**Pcdh9 (Protocadherin 9), Rattus norvegicus [F1LS01]**

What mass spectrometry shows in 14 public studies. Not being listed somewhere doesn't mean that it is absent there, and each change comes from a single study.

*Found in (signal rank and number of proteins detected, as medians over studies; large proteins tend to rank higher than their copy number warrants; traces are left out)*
medial prefrontal cortex  rank 1800 of 4500 (1 study)
hippocampus  rank 2300 of 5600 (5 studies, 1200 to 2600)
frontal cortex  rank 2400 of 5800 (2 studies, 1700 to 3200)
nucleus accumbens  rank 2600 of 5900 (2 studies, 2500 to 2700)
brain  rank 2900 of 6100 (2 studies, 2300 to 3600)
cortical neurons  rank 3100 of 4700 (1 study)
cerebellar white matter  rank 3400 of 4900 (1 study)
cerebellum molecular layer  rank 3600 of 5100 (1 study)
spinal cord  rank 4500 of 7100 (1 study)

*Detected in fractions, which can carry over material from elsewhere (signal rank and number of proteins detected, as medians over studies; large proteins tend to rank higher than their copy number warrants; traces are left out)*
cortical neurons, cell surface  rank 66 of 830 (1 study)
frontal cortex, synaptosomes  rank 1300 of 6700 (1 study)